**PF3D7_0625700 – Uncharacterized protein, Plasmodium falciparum**

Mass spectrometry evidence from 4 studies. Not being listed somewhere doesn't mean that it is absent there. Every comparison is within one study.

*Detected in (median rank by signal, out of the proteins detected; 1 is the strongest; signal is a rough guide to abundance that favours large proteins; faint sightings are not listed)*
- stage V gametocytes — no. 660 of 2300 (1 study)
- gametocytes — no. 1100 of 4300 (1 study)
- cultured cells — no. 1500 of 3800 (2 studies, 840 to 2200)
- asexual blood stage (Plasmodium falciparum with Homo sapiens) — no. 3000 of 5900 (1 study)

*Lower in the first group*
- GD1 knockout vs wild type, day 5, in Plasmodium falciparum gametocytes in cultured human red blood cells: 1.9× (n=5)